**Pre-mRNA-splicing factor RBM22 (CELE_T11G6.8), Caenorhabditis elegans [Q22412]**

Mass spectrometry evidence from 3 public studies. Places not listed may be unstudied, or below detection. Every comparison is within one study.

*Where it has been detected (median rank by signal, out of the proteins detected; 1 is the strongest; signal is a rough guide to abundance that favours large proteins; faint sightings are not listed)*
- whole body: #2400 of 5100 (3 studies, 900 to 2800)

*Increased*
- whole adult C. elegans worms | day 5 vs day 1 of adulthood, wild type | 1.5x (n=4)

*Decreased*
- whole adult Caenorhabditis elegans worms fed E. coli HT115 | adult day 12 vs adult day 2, both control RNAi | 2.6x (n=5)